**Protein composition of cochlear perilymph in App NL-GF knock-in and wild-type mice (1 to 274 of 548)**

Perilymph is the extracellular fluid that fills the scala tympani and scala vestibuli of the cochlea and bathes the sensory and neural structures of the inner ear. It was collected from App NL-GF knock-in mice and wild-type controls. The knock-in mice carry a humanized amyloid-beta sequence with three familial Alzheimer's disease mutations (Swedish, Arctic and Iberian) in the endogenous App gene, so they form amyloid plaques without overexpressing the precursor protein. This page describes the fluid pooled across both genotypes.

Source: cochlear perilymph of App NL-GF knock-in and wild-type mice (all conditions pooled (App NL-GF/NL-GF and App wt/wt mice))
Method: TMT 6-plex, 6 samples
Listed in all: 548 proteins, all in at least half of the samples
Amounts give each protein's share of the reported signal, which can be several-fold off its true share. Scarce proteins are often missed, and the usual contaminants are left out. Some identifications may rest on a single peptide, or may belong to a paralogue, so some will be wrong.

symbol,protein name,amount (%)
Alb,Albumin,8.4
Tf,Serotransferrin,4.4
C3,Complement C3,2.9
Pzp,Pregnancy zone protein,2.5
Hpx,Hemopexin,1.9
Apoa1,Apolipoprotein A-I,1.5
Mug1,Murinoglobulin-1,1.4
Cp,Ceruloplasmin,1.3
A2m,Alpha-2-macroglobulin-P,1.2
Gc,Vitamin D-binding protein,1.2
Enpp2,Autotaxin,1
Ces1c,Carboxylesterase 1C,0.99
Apoa4,Apolipoprotein A-IV,0.92
Ptgds,Prostaglandin-H2 D-isomerase,0.92
Gsn,Gelsolin,0.86
Pvalb,Parvalbumin alpha,0.83
Cfh,Complement factor H,0.77
Apoe,Apolipoprotein E,0.71
Clu,Clusterin,0.71
C4b,Complement C4-B,0.69
Ighm,Immunoglobulin heavy constant mu,0.68
Sparcl1,SPARC-like protein 1,0.67
Serpinc1,Antithrombin-III,0.65
Plg,Plasminogen,0.63
Vcp,Transitional endoplasmic reticulum ATPase,0.58
Apod,Apolipoprotein D,0.51
Chgb,Secretogranin-1,0.51
Aldh1a1,Aldehyde dehydrogenase 1A1,0.5
Aldoa,Fructose-bisphosphate aldolase A,0.49
Fn1,Fibronectin,0.47
Aplp1,Amyloid beta precursor like protein 1,0.46
Tpm1,Tropomyosin alpha-1 chain,0.46
Apoh,Beta-2-glycoprotein 1,0.45
Ldha,L-lactate dehydrogenase A chain,0.45
Lrp2,Low-density lipoprotein receptor-related protein 2,0.45
C5,Complement C5,0.44
Ppia,Peptidyl-prolyl cis-trans isomerase A,0.44
Serpina3k,Serine protease inhibitor A3K,0.43
Hspa8,Heat shock cognate 71 kDa protein,0.43
Pla2g7,Platelet-activating factor acetylhydrolase,0.41
Ahsg,Alpha-2-HS-glycoprotein,0.4
Cst3,Cystatin-C,0.4
Itih4,"Inter alpha-trypsin inhibitor, heavy chain 4",0.39
Serpinf2,Alpha-2-antiplasmin,0.39
Tpi1,Triosephosphate isomerase,0.39
Fga,Fibrinogen alpha chain,0.39
Agt,Angiotensinogen,0.38
Ckm,Creatine kinase M-type,0.38
Mb,Myoglobin,0.38
Afm,Afamin,0.38
Serping1,Plasma protease C1 inhibitor,0.38
Ttr,Transthyretin,0.37
Coch,Cochlin,0.37
Ighg2b,Immunoglobulin heavy constant gamma 2B,0.37
Got1,"Aspartate aminotransferase, cytoplasmic",0.36
P01864,Ig gamma-2A chain C region secreted form,0.35
Myl11,Myosin regulatory light chain 11,0.35
F2,Prothrombin,0.35
Prdx1,Peroxiredoxin-1,0.35
Tpm2,Tropomyosin beta chain,0.34
App,Amyloid-beta precursor protein,0.34
Pgk1,Phosphoglycerate kinase 1,0.34
Cfb,Complement factor B,0.33
Mdh1,"Malate dehydrogenase, cytoplasmic",0.33
Pfkm,"ATP-dependent 6-phosphofructokinase, muscle type",0.33
Cpe,Carboxypeptidase E,0.33
Fgb,Fibrinogen beta chain,0.32
Ca2,Carbonic anhydrase 2,0.32
Spp1,Osteopontin,0.32
Gapdh,Glyceraldehyde-3-phosphate dehydrogenase,0.31
Serpina1a,Alpha-1-antitrypsin 1-1,0.31
Pgm1,Phosphoglucomutase-1,0.31
Prdx6,Peroxiredoxin-6,0.3
Vtn,Vitronectin,0.3
Azgp1,Zinc-alpha-2-glycoprotein,0.3
Hexb,Beta-hexosaminidase subunit beta,0.29
Ldhb,L-lactate dehydrogenase B chain,0.29
Lum,Lumican,0.29
Eno1,Alpha-enolase,0.29
Scg3,Secretogranin-3,0.28
Cfl1,Cofilin-1,0.27
Serpina6,Corticosteroid-binding globulin,0.27
Itih2,Inter-alpha-trypsin inhibitor heavy chain H2,0.27
Tkt,Transketolase,0.27
Prdx2,Peroxiredoxin-2,0.26
Ighg1,"Ig gamma-1 chain C region, membrane-bound form",0.26
Serpina1b,Alpha-1-antitrypsin 1-2,0.26
Sod1,Superoxide dismutase [Cu-Zn],0.26
Fhl1,Four and a half LIM domains protein 1,0.25
Cntn1,Contactin-1,0.25
Ca1,Carbonic anhydrase 1,0.25
Serpinf1,Pigment epithelium-derived factor,0.24
Inhca,Inhibitor of carbonic anhydrase,0.24
Dkk3,Dickkopf-related protein 3,0.24
Tcn2,Transcobalamin-2,0.24
Selenbp2,Selenium-binding protein 2,0.23
Ambp,Protein AMBP,0.23
Hrg,Histidine-rich glycoprotein,0.23
Col1a1,Collagen alpha-1(I) chain,0.23
Ltf,Lactotransferrin,0.23
Orm1,Alpha-1-acid glycoprotein 1,0.23
Hp,Haptoglobin,0.23
Bcan,Brevican core protein,0.23
P03987,Ig gamma-3 chain C region,0.22
Itih1,Inter-alpha-trypsin inhibitor heavy chain H1,0.22
Chga,Chromogranin-A,0.22
Scg2,Secretogranin-2,0.22
Calm2,Calmodulin-2,0.22
Pltp,Phospholipid transfer protein,0.21
Sptb,"Spectrin beta chain, erythrocytic",0.21
Ctsb,Cathepsin B,0.21
Aplp2,Amyloid beta precursor like protein 2,0.21
Serpind1,Heparin cofactor 2,0.2
Cfi,Complement factor I,0.2
Fgg,Fibrinogen gamma chain,0.2
H2-Q10,"H-2 class I histocompatibility antigen, Q10 alpha chain",0.2
Ncam1,Neural cell adhesion molecule 1,0.2
Cdh2,Cadherin-2,0.2
Tg,Thyroglobulin,0.2
Mdh2,"Malate dehydrogenase, mitochondrial",0.2
Gpld1,Phosphatidylinositol-glycan-specific phospholipase D,0.2
Egfr,Epidermal growth factor receptor,0.19
Pon1,Serum paraoxonase/arylesterase 1,0.19
Npc2,NPC intracellular cholesterol transporter 2,0.19
Psap,Prosaposin,0.19
Sod2,"Superoxide dismutase [Mn], mitochondrial",0.19
Actb,"Actin, cytoplasmic 1",0.19
C8b,Complement component C8 beta chain,0.19
Ctsd,Cathepsin D,0.19
Tnni2,"Troponin I, fast skeletal muscle",0.19
Fabp3,"Fatty acid-binding protein, heart",0.19
Igkc,Immunoglobulin kappa constant,0.18
Qsox1,Sulfhydryl oxidase 1,0.18
Dnase1,Deoxyribonuclease-1,0.18
Ak1,Adenylate kinase isoenzyme 1,0.18
Cpn2,Carboxypeptidase N subunit 2,0.18
Pnp,Purine nucleoside phosphorylase,0.18
Gm2a,Ganglioside GM2 activator,0.18
Itih3,Inter-alpha-trypsin inhibitor heavy chain H3,0.18
Actg2,"Actin, gamma-enteric smooth muscle",0.18
Fstl1,Follistatin-related protein 1,0.17
Hspe1,"10 kDa heat shock protein, mitochondrial",0.17
P06330,Ig heavy chain V region AC38 205.12,0.17
Cpq,Carboxypeptidase Q,0.17
Gda,Guanine deaminase,0.17
Ceacam16,Cell adhesion molecule CEACAM16,0.17
Tnnc2,"Troponin C, skeletal muscle",0.17
Uba52,Ubiquitin-ribosomal protein eL40 fusion protein,0.17
Efemp1,EGF-containing fibulin-like extracellular matrix protein 1,0.16
Calr,Calreticulin,0.16
Skp1,S-phase kinase-associated protein 1,0.16
Lgals1,Galectin-1,0.16
Dld,"Dihydrolipoyl dehydrogenase, mitochondrial",0.16
Serpina3n,Serine protease inhibitor A3N,0.16
Dcn,Decorin,0.16
Gstm1,Glutathione S-transferase Mu 1,0.16
Pygm,"Glycogen phosphorylase, muscle form",0.16
Gpx3,Glutathione peroxidase 3,0.16
Ywhae,14-3-3 protein epsilon,0.15
Col1a2,Collagen alpha-2(I) chain,0.15
Gpi,Glucose-6-phosphate isomerase,0.15
Cpb2,Carboxypeptidase B2,0.15
Vgf,Neurosecretory protein VGF,0.15
Nell2,Protein kinase C-binding protein NELL2,0.15
Apoc1,Apolipoprotein C-I,0.15
Fbln1,Fibulin-1,0.14
Tubb4b,Tubulin beta-4B chain,0.14
Nrcam,Neuronal cell adhesion molecule,0.14
Gsta4,Glutathione S-transferase A4,0.14
Clstn1,Calsyntenin-1,0.14
Vcl,Vinculin,0.14
Msn,Moesin,0.14
Eef1a1,Elongation factor 1-alpha 1,0.13
P4hb,Protein disulfide-isomerase,0.13
Serpina1d,Alpha-1-antitrypsin 1-4,0.13
Ywhaz,14-3-3 protein zeta/delta,0.13
Man1a1,"Mannosyl-oligosaccharide 1,2-alpha-mannosidase IA",0.13
Selenop,Selenoprotein P,0.13
Eif5a,Eukaryotic translation initiation factor 5A-1,0.13
Enpep,Glutamyl aminopeptidase,0.13
Ckb,Creatine kinase B-type,0.13
Uba1,Ubiquitin-like modifier-activating enzyme 1,0.12
Fetub,Fetuin-B,0.12
Pygb,"Glycogen phosphorylase, brain form",0.12
Hsp90ab1,Heat shock protein HSP 90-beta,0.12
Tpm3,Tropomyosin alpha-3 chain,0.12
Rbp1,Retinol-binding protein 1,0.12
S100a13,Protein S100-A13,0.12
B2m,Beta-2-microglobulin,0.11
Sez6l,Seizure 6-like protein,0.11
Epb41,Protein 4.1,0.11
Pam,Peptidyl-glycine alpha-amidating monooxygenase,0.11
Gstp2,Glutathione S-transferase P 2,0.11
Atp5pf,"ATP synthase peripheral stalk subunit F6, mitochondrial",0.1
Wdr1,WD repeat-containing protein 1,0.1
Ogn,Mimecan,0.1
Cd5l,CD5 antigen-like,0.1
Ly6h,Lymphocyte antigen 6H,0.1
Klkb1,Plasma kallikrein,0.1
Lifr,Leukemia inhibitory factor receptor,0.1
Hnrnpa2b1,Heterogeneous nuclear ribonucleoproteins A2/B1,0.1
Ahcy,Adenosylhomocysteinase,0.1
Bpifa1,BPI fold-containing family A member 1,0.1
Ftl1,Ferritin light chain 1,0.1
Dbi,Acyl-CoA-binding protein,0.099
Anxa5,Annexin A5,0.099
Ctss,Cathepsin S,0.098
Dpysl2,Dihydropyrimidinase-related protein 2,0.097
Fabp4,"Fatty acid-binding protein, adipocyte",0.097
Park7,Parkinson disease protein 7 homolog,0.096
C9,Complement component C9,0.096
Serpina1e,Alpha-1-antitrypsin 1-5,0.095
Blvrb,Flavin reductase (NADPH),0.094
Lyz2,Lysozyme C-2,0.094
Got2,"Aspartate aminotransferase, mitochondrial",0.094
Pdgfrb,Platelet-derived growth factor receptor beta,0.094
Cbr2,Carbonyl reductase [NADPH] 2,0.093
P01631,Ig kappa chain V-II region 26-10,0.093
Hbb-y,Hemoglobin subunit epsilon-Y2,0.092
Pfn1,Profilin-1,0.092
Tbc1d2b,TBC1 domain family member 2B,0.091
Igfbp6,Insulin-like growth factor-binding protein 6,0.091
Nme1,Nucleoside diphosphate kinase A,0.091
Pgd,"6-phosphogluconate dehydrogenase, decarboxylating",0.091
Ywhag,14-3-3 protein gamma,0.09
Igfbp2,Insulin-like growth factor-binding protein 2,0.089
Nptxr,Neuronal pentraxin receptor,0.088
Tppp3,Tubulin polymerization-promoting protein family member 3,0.088
Cdh13,Cadherin-13,0.087
Cat,Catalase,0.085
Adipoq,Adiponectin,0.085
Fam3c,Protein FAM3C,0.085
Txn,Thioredoxin,0.084
Cycs,"Cytochrome c, somatic",0.083
Scg5,Neuroendocrine protein 7B2,0.082
Nbl1,Neuroblastoma suppressor of tumorigenicity 1,0.082
Ddt,D-dopachrome decarboxylase,0.082
Gstm5,Glutathione S-transferase Mu 5,0.08
Gsto1,Glutathione S-transferase omega-1,0.08
Uqcrh,"Cytochrome b-c1 complex subunit 6, mitochondrial",0.079
Cfd,Complement factor D,0.079
Gprc5b,G-protein coupled receptor family C group 5 member B,0.078
Crp,C-reactive protein,0.077
Ank1,Ankyrin-1,0.077
Serpinb6,Serpin B6,0.076
Pcsk1n,ProSAAS,0.075
Lbp,Lipopolysaccharide-binding protein,0.075
Tpm4,Tropomyosin alpha-4 chain,0.074
Serpina3m,Serine protease inhibitor A3M,0.074
Tnnt3,"Troponin T, fast skeletal muscle",0.074
Bpgm,Bisphosphoglycerate mutase,0.074
Rnase4,Ribonuclease 4,0.073
Pkm,Pyruvate kinase PKM,0.073
P04940,Ig kappa chain V-VI region NQ2-17.4.1,0.072
Ntm,Neurotrimin,0.072
Rab1a,Ras-related protein Rab-1A,0.072
Sass6,Spindle assembly abnormal protein 6 homolog,0.072
Serpina10,Protein Z-dependent protease inhibitor,0.072
Ckmt2,"Creatine kinase S-type, mitochondrial",0.071
Apoa2,Apolipoprotein A-II,0.071
H2bc3,Histone H2B type 1-B,0.071
Cntn2,Contactin-2,0.071
Ptprn2,Receptor-type tyrosine-protein phosphatase N2,0.071
C8a,Complement component C8 alpha chain,0.069
Csf1r,Macrophage colony-stimulating factor 1 receptor,0.068
Psma1,Proteasome subunit alpha type-1,0.068
Lsamp,Limbic system-associated membrane protein,0.068
Pgam1,Phosphoglycerate mutase 1,0.068
Reln,Reelin,0.067
Actn4,Alpha-actinin-4,0.067
Sfn,14-3-3 protein sigma,0.067
Cfp,Properdin,0.066
Fbxo2,F-box only protein 2,0.066
Gpx1,Glutathione peroxidase 1,0.066

Much of the fluid resembles a plasma filtrate, led by albumin, serotransferrin, complement C3 and protease inhibitors such as pregnancy zone protein and alpha-2-macroglobulin. Prostaglandin-H2 D-isomerase (beta-trace), a characteristic protein of cerebrospinal fluid and perilymph, ranks high. Neural and secreted proteins such as secretogranin-1, SPARC-like protein 1, cystatin-C and the amyloid precursor-like proteins APLP1 and APLP2 are also present, as is the tectorial membrane protein CEACAM16. Perilymph sampling can pick up traces of blood and nearby middle-ear muscle, so some plasma and muscle proteins may partly reflect the collection procedure.